== Compounds identified in culture supernatant of the cyanobacterium Chlorogloeopsis fritschii PCC 6912 ==

Chlorogloeopsis fritschii is a filamentous cyanobacterium that forms heterocysts for nitrogen fixation. Cultures were grown in shaking flasks and the cells were removed by centrifugation. The spent medium was concentrated by solid-phase extraction and analysed by LC-MS/MS, and compounds were named by matching fragment spectra to reference libraries. The list reflects what the cells released into the medium, not their internal contents.

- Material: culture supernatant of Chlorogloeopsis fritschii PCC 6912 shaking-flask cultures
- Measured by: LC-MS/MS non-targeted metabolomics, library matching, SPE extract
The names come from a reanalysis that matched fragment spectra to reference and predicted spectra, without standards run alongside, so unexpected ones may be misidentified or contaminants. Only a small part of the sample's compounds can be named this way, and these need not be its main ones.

6-Propionylpteridine-2,4(1H,3H)-dione; Dihydroactinidiolide; Loliolide; Lumichrome; N,N'-Diacetylputrescine; N-Acetylglucosamine; Phenylalanyl-tryptophan; Trp-Phe; Tyrosyl-Valine; Val-Trp.

Loliolide and dihydroactinidiolide are breakdown products of carotenoids, and lumichrome forms when riboflavin degrades. Phenylalanyl-tryptophan and Trp-Phe share a mass and give similar spectra, so library matching may not tell the two sequence isomers apart, and the same applies to the other dipeptides.